Phage protein (CD630_09100), Clostridioides difficile

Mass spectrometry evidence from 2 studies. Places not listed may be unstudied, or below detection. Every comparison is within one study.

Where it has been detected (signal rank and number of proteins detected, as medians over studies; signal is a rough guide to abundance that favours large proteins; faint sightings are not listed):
- cultured cells (Clostridioides difficile with Agathobacter rectalis) — rank 650 of 1700 (1 study)
- cultured cells — rank 860 of 1700 (2 studies, 610 to 1100)

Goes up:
- co-culture with Agathobacter rectalis vs mono-culture — Clostridioides difficile 630 grown anaerobically in mGAM medium — 2.2-fold (n=4)